MSP7-like protein (PF3D7_1335000) in Plasmodium falciparum [Q8IDX9]

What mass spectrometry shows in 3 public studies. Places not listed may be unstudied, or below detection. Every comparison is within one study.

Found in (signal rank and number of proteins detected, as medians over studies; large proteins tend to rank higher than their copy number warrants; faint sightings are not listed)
- cultured cells (Plasmodium falciparum with Homo sapiens)	rank 1100 of 2600 (1 study)
- gametocytes	rank 2600 of 4300 (1 study)

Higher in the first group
- asexual blood-stage Plasmodium falciparum 3D7 RBX1-HA DiCre parasites; rapamycin-induced RBX1 knockout vs DMSO, harvested at 36 h: 3.2-fold (n=5)
- asexual blood-stage Plasmodium falciparum 3D7 RBX1-HA DiCre parasites; rapamycin-induced RBX1 knockout vs DMSO, harvested at 44 h: 2.2-fold (n=5)